Title: Malic enzyme (ZEAMMB73_Zm00001d037961), Zea mays [A0A1D6M245]

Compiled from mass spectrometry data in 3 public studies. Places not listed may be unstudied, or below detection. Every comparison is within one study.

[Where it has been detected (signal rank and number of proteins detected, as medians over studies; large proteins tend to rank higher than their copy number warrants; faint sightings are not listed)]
  leaf: #730 of 1700 (1 study)
  embryo: #840 of 1700 (1 study)
  root: #1000 of 2200 (1 study)